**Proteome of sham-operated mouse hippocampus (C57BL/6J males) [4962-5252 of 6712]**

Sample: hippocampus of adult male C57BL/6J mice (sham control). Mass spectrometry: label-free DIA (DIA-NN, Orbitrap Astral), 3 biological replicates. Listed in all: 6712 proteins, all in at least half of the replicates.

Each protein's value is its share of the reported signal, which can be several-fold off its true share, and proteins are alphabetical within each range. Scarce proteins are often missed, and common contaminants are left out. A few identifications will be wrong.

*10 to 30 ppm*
- Abhd17a Alpha/beta hydrolase domain-containing protein 17A
- Adar Double-stranded RNA-specific adenosine deaminase
- Aftph Aftiphilin
- Anapc5 Anaphase-promoting complex subunit 5
- Ankib1 Ankyrin repeat and IBR domain-containing protein 1
- Arhgef18 Rho guanine nucleotide exchange factor 18
- Armh3 Armadillo-like helical domain-containing protein 3
- Atp8a2 Phospholipid-transporting ATPase IB
- Bcas2 Pre-mRNA-splicing factor SPF27
- Borcs5 BLOC-1-related complex subunit 5
- Brd4 Bromodomain-containing protein 4
- Ca5b Carbonic anhydrase 5B, mitochondrial
- Cacnb2 Voltage-dependent L-type calcium channel subunit beta-2
- Cand2 Cullin-associated NEDD8-dissociated protein 2
- Ccdc28a Coiled-coil domain containing 28A
- Cdc37l1 Hsp90 co-chaperone Cdc37-like 1
- Celsr2 Cadherin EGF LAG seven-pass G-type receptor 2
- Clcc1 Chloride channel CLIC-like protein 1
- Cnnm2 Metal transporter CNNM2
- Cnnm4 Metal transporter CNNM4
- Cnot7 CCR4-NOT transcription complex subunit 7
- Cog1 Conserved oligomeric Golgi complex subunit 1
- Cog5 Conserved oligomeric Golgi complex subunit 5
- Col1a1 Collagen alpha-1(I) chain
- Cpeb4 Cytoplasmic polyadenylation element-binding protein 4
- Cpsf2 Cleavage and polyadenylation specificity factor subunit 2
- Cracd Capping protein-inhibiting regulator of actin dynamics
- Creld2 Protein disulfide isomerase Creld2
- Crppa D-ribitol-5-phosphate cytidylyltransferase
- Cul9 Cullin-9
- Cyp7b1 Cytochrome P450 7B1
- Dact3 Dapper homolog 3
- Dennd5a DENN domain-containing protein 5A
- Dhrs11 Dehydrogenase/reductase SDR family member 11
- Dnajc2 DnaJ homolog subfamily C member 2
- Dok6 Docking protein 6
- Dync2i2 Cytoplasmic dynein 2 intermediate chain 2
- Eid2 EP300-interacting inhibitor of differentiation 2
- Engase Cytosolic endo-beta-N-acetylglucosaminidase
- Epha6 Ephrin type-A receptor 6
- Exd2 Exonuclease 3'-5' domain-containing protein 2
- F2 Prothrombin
- Fam117b Protein FAM117B
- Fastkd2 FAST kinase domain-containing protein 2, mitochondrial
- Fbxl20 F-box/LRR-repeat protein 20
- Fer Tyrosine-protein kinase Fer
- Fhit Bis(5'-adenosyl)-triphosphatase
- Fmo1 Flavin-containing monooxygenase 1
- Frmpd3 FERM and PDZ domain containing 3
- Fuca2 Plasma alpha-L-fucosidase
- Fut8 Alpha-(1,6)-fucosyltransferase
- Gabrb1 Gamma-aminobutyric acid receptor subunit beta-1
- Garem1 GRB2-associated and regulator of MAPK protein
- Gpld1 Phosphatidylinositol-glycan-specific phospholipase D
- Hck Tyrosine-protein kinase HCK
- Heatr3 HEAT repeat-containing protein 3
- Hypk Huntingtin-interacting protein K
- Igdcc4 Immunoglobulin superfamily DCC subclass member 4
- Jcad Junctional cadherin 5-associated protein
- Kctd10 BTB/POZ domain-containing adapter for CUL3-mediated RhoA degradation protein 3
- Kidins220 Kinase D-interacting substrate 220
- Kif1b Kinesin-like protein KIF1B
- Lgi4 Leucine-rich repeat LGI family member 4
- Lias Lipoyl synthase, mitochondrial
- Lmcd1 LIM and cysteine-rich domains protein 1
- Lmtk2 Serine/threonine-protein kinase LMTK2
- Lsm1 U6 snRNA-associated Sm-like protein LSm1
- Man1a2 Mannosyl-oligosaccharide 1,2-alpha-mannosidase IB
- Mcf2l Guanine nucleotide exchange factor DBS
- Mctp1 Multiple C2 and transmembrane domain-containing protein 1
- Mettl13 eEF1A lysine and N-terminal methyltransferase
- Mgst1 Microsomal glutathione S-transferase 1
- Mov10 Putative helicase MOV-10
- Mrpl40 Large ribosomal subunit protein mL40
- Mrps18b Small ribosomal subunit protein mS40
- Mtif3 Translation initiation factor IF-3, mitochondrial
- Naa38 N-alpha-acetyltransferase 38, NatC auxiliary subunit
- Nek9 Serine/threonine-protein kinase Nek9
- Nol4 Nucleolar protein 4
- Nt5e 5'-nucleotidase
- Nudt17 m7GpppN-mRNA hydrolase NUDT17
- Nup188 Nucleoporin NUP188
- Os9 Protein OS-9
- Pabpn1 Polyadenylate-binding protein 2
- Pdlim4 PDZ and LIM domain protein 4
- Pdzd2 PDZ domain containing 2
- Pex16 Peroxisomal membrane protein PEX16
- Pex19 Peroxisomal biogenesis factor 19
- Phkg2 Phosphorylase b kinase gamma catalytic chain, liver/testis isoform
- Pja1 E3 ubiquitin-protein ligase Praja-1
- Pla2g6 85/88 kDa calcium-independent phospholipase A2
- Pltp Phospholipid transfer protein
- Polr2m DNA-directed RNA polymerase II subunit GRINL1A
- Ppfia1 Ppfia1 protein
- Ppp1r16a Protein phosphatase 1 regulatory subunit 16A
- Ppp1r1b Protein phosphatase 1 regulatory subunit 1B
- Ppp2r2b Serine/threonine-protein phosphatase 2A 55 kDa regulatory subunit B beta isoform
- Prickle1 Prickle-like protein 1
- Prr3 Proline-rich protein 3
- Ptgs1 Prostaglandin G/H synthase 1
- Rad21 Double-strand-break repair protein rad21 homolog
- Rbm24/Rbm38 RNA-binding protein 24
- Reln Reelin
- Rgma Repulsive guidance molecule A
- Rictor Rapamycin-insensitive companion of mTOR
- Rnf114 E3 ubiquitin-protein ligase RNF114
- Rps6ka4 Ribosomal protein S6 kinase alpha-4
- Scly Selenocysteine lyase
- Sdsl Serine dehydratase-like
- Selenof Selenoprotein F
- Senp3 Sentrin-specific protease 3
- Shisa9 Protein shisa-9
- Sirt3 NAD-dependent protein deacetylase sirtuin-3
- Slc20a1 Sodium-dependent phosphate transporter 1
- Slc7a4 Cationic amino acid transporter 4
- Smug1 Single-strand selective monofunctional uracil DNA glycosylase
- Stambpl1 AMSH-like protease
- Stau2 Double-stranded RNA-binding protein Staufen homolog 2
- Ston2 Stonin-2
- Tfcp2 Alpha-globin transcription factor CP2
- Thnsl2 Threonine synthase-like 2
- Tmem120a Transmembrane protein 120A
- Tmem94 Transmembrane protein 94
- Trmt10c tRNA methyltransferase 10 homolog C
- Tyro3 Tyrosine-protein kinase receptor TYRO3
- Wdtc1 WD and tetratricopeptide repeats protein 1
- Ybx1 Y-box-binding protein 1
- Yjefn3 YjeF N-terminal domain-containing protein 3
- Zfand2b AN1-type zinc finger protein 2B

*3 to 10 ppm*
- 1810009N02Rik Uncharacterized protein
- Aass Alpha-aminoadipic semialdehyde synthase, mitochondrial
- Abcd2 ATP-binding cassette sub-family D member 2
- Acad11 Acyl-CoA dehydrogenase family member 11
- Acox3 Peroxisomal acyl-coenzyme A oxidase 3
- Adarb1 Double-stranded RNA-specific editase 1
- Alkbh6 Probable RNA/DNA demethylase ALKBH6
- Aoc3 Amine oxidase [copper-containing] 3
- Arel1 Apoptosis-resistant E3 ubiquitin protein ligase 1
- Azi2 5-azacytidine-induced protein 2
- B3glct Beta-1,3-glucosyltransferase
- B4gat1 Beta-1,4-glucuronyltransferase 1
- Bccip BRCA2 and CDKN1A-interacting protein
- Bhmt Betaine--homocysteine S-methyltransferase 1
- Bltp2 Bridge-like lipid transfer protein family member 2
- Bmerb1 bMERB domain-containing protein 1
- Cbln4 Cerebellin-4
- Ccdc25 Coiled-coil domain-containing protein 25
- Cd44 CD44 antigen
- Cdh4 Cadherin-4
- Chac2 Putative glutathione-specific gamma-glutamylcyclotransferase 2
- Chrm3 Muscarinic acetylcholine receptor M3
- Cic Protein capicua homolog
- Coil Coilin
- Coq8b Atypical kinase COQ8B, mitochondrial
- Csnk1e Casein kinase I isoform epsilon
- Ctif CBP80/20-dependent translation initiation factor
- Ddx21 Nucleolar RNA helicase 2
- Decr2 Peroxisomal 2,4-dienoyl-CoA reductase [(3E)-enoyl-CoA-producing]
- Dennd6a Protein DENND6A
- Dhx38 RNA helicase
- Disp2 Protein dispatched homolog 2
- Dnajc10 DnaJ homolog subfamily C member 10
- Eif4e2 Eukaryotic translation initiation factor 4E type 2
- Epb42 Protein 4.2
- Fam163b Protein FAM163B
- Fam241b Protein FAM241B
- Fam3c Protein FAM3C
- Fetub Fetuin-B
- Gabrd Gamma-aminobutyric acid receptor subunit delta
- Gatb Glutamyl-tRNA(Gln) amidotransferase subunit B, mitochondrial
- Gatc Glutamyl-tRNA(Gln) amidotransferase subunit C, mitochondrial
- Gna12 Guanine nucleotide-binding protein subunit alpha-12
- Gns N-acetylglucosamine-6-sulfatase
- Golga5 Golgin subfamily A member 5
- Gosr1 Golgi SNAP receptor complex member 1
- Gpx3 Glutathione peroxidase 3
- Grm4 Metabotropic glutamate receptor 4
- Gstt2 Glutathione S-transferase theta-2
- Gulp1 PTB domain-containing engulfment adapter protein 1
- Gusb Beta-glucuronidase
- H2-Q10 H-2 class I histocompatibility antigen, Q10 alpha chain
- Hexim1 Protein HEXIM1
- Ica1l Islet cell autoantigen 1-like protein
- Ifit3 Interferon-induced protein with tetratricopeptide repeats 3
- Igkv1-133 Immunoglobulin kappa variable 1-135
- Il1rapl1 Interleukin-1 receptor accessory protein-like 1
- Irf2bp1 Interferon regulatory factor 2-binding protein 1
- Itih4 Inter alpha-trypsin inhibitor, heavy chain 4
- Kbtbd2 Kelch repeat and BTB domain-containing protein 2
- Kcnt2 Potassium channel subfamily T member 2
- Kctd8 BTB/POZ domain-containing protein KCTD8
- Kndc1 Kinase non-catalytic C-lobe domain-containing protein 1
- Ksr2 Kinase suppressor of Ras 2
- Lancl3 LanC-like protein 3
- Larp7 La-related protein 7
- Ldhd Probable D-lactate dehydrogenase, mitochondrial
- Lifr Leukemia inhibitory factor receptor
- Lonp2 Lon protease homolog 2, peroxisomal
- Lrch2 Leucine-rich repeat and calponin homology domain-containing protein 2
- Lrrc8b Volume-regulated anion channel subunit LRRC8B
- Lrrtm2 Leucine-rich repeat transmembrane neuronal protein 2
- Lrrtm3 Leucine-rich repeat transmembrane neuronal protein 3
- Luc7l Putative RNA-binding protein Luc7-like 1
- Lzts1 Leucine zipper putative tumor suppressor 1
- Maged2 MAGE domain-containing protein
- Map3k10 Mitogen-activated protein kinase kinase kinase 10
- Mavs Mitochondrial antiviral-signaling protein
- Mdga1 MAM domain-containing glycosylphosphatidylinositol anchor protein 1
- Mertk Tyrosine-protein kinase Mer
- Mib2 E3 ubiquitin-protein ligase MIB2
- Morf4l2 Mortality factor 4-like protein 2
- Mrm3 rRNA methyltransferase 3, mitochondrial
- Mrto4 mRNA turnover protein 4 homolog
- Msi1 RNA-binding protein Musashi homolog 1
- Mtrf1l Peptide chain release factor 1-like, mitochondrial
- Myl6b Myosin light chain 6B
- Naa12 N-terminal amino-acid N(alpha)-acetyltransferase NatA
- Ncoa1 Nuclear receptor coactivator 1
- Ndufaf6 NADH dehydrogenase (ubiquinone) complex I, assembly factor 6
- Nexn Nexilin
- Nhlrc3 NHL repeat-containing protein 3
- Nudt19 Acyl-coenzyme A diphosphatase NUDT19
- Nudt8 Mitochondrial coenzyme A diphosphatase NUDT8
- Nufip2 FMR1-interacting protein NUFIP2
- Nup50 Nuclear pore complex protein Nup50
- Nxf1 Nuclear RNA export factor 1
- Nyap1 Neuronal tyrosine-phosphorylated phosphoinositide-3-kinase adapter 1
- Otud4 OTU domain-containing protein 4
- P33monox Putative monooxygenase p33MONOX
- Parvb Beta-parvin
- Pcdhac2 Protocadherin alpha C2
- Pcdhgc3 Protocadherin gamma C3
- Pelo Protein pelota homolog
- Pex3 Peroxisomal biogenesis factor 3
- Phf3 PHD finger protein 3
- Pip4p2 Type 2 phosphatidylinositol 4,5-bisphosphate 4-phosphatase
- Pja2 E3 ubiquitin-protein ligase Praja-2
- Plcd4 1-phosphatidylinositol 4,5-bisphosphate phosphodiesterase delta-4
- Polr2c DNA-directed RNA polymerase II subunit RPB3
- Pom121 Nuclear envelope pore membrane protein POM 121
- Ppp1r12b Protein phosphatase 1 regulatory subunit 12B
- Ppp1r14a Protein phosphatase 1 regulatory subunit 14A
- Ptp4a2 Protein tyrosine phosphatase type IVA 2
- Ptprn Receptor-type tyrosine-protein phosphatase-like N
- Pum2 Pumilio homolog 2
- Rab11a Ras-related protein Rab-11A
- Rc3h2 Roquin-2
- Riox1 Ribosomal oxygenase 1
- Rmnd5a E3 ubiquitin-protein ligase RMND5A
- Rnf41 E3 ubiquitin-protein ligase NRDP1
- Rock1 Rho-associated protein kinase 1
- Rpp14 Ribonuclease P 14 subunit
- Rprd2 Regulation of nuclear pre-mRNA domain-containing protein 2
- Rps6ka2 Ribosomal protein S6 kinase alpha-2
- Rps6ka3 Ribosomal protein S6 kinase alpha-3
- Rrm2b Ribonucleoside-diphosphate reductase subunit M2 B
- Saal1 Protein SAAL1
- Saraf Store-operated calcium entry-associated regulatory factor
- Scaper S phase cyclin A-associated protein in the ER
- Sec24a Protein transport protein Sec24A
- Sgsm2 Small G protein signaling modulator 2
- Slc22a17 Solute carrier family 22 member 17
- Slc25a19 Mitochondrial thiamine pyrophosphate carrier
- Slc7a1 High affinity cationic amino acid transporter 1
- Smpd4 Sphingomyelin phosphodiesterase 4
- Smyd3 Histone-lysine N-methyltransferase SMYD3
- St8sia3 Alpha-N-acetylneuraminate alpha-2,8-sialyltransferase ST8SIA3
- Sympk Symplekin
- Tatdn1 Deoxyribonuclease TATDN1
- Tdrd7 Tudor domain-containing protein 7
- Tfb1m Dimethyladenosine transferase 1, mitochondrial
- Tha1 L-threonine aldolase
- Timm23 Mitochondrial import inner membrane translocase subunit Tim23
- Timp2 Metalloproteinase inhibitor 2
- Tmem132e Transmembrane protein 132E
- Tmem63b Mechanosensitive cation channel TMEM63B
- Tmppe Transmembrane protein with metallophosphoesterase domain
- Tp53bp2 Apoptosis-stimulating of p53 protein 2
- Trhde Thyrotropin-releasing hormone-degrading ectoenzyme
- Trmt61a tRNA (adenine(58)-N(1))-methyltransferase catalytic subunit TRMT61A
- Tsr1 Pre-rRNA-processing protein TSR1 homolog
- Tubgcp4 Gamma-tubulin complex component 4
- Tulp3 Tubby-related protein 3
- Unc45a Protein unc-45 homolog A
- Utrn Utrophin
- Wdr81 WD repeat-containing protein 81
- Wnk3 Serine/threonine-protein kinase WNK3
- Xpo6 Exportin-6
- Yeats4 YEATS domain-containing protein 4
- Zc3h14 Zinc finger CCCH domain-containing protein 14
- Zfp185 Zinc finger protein 185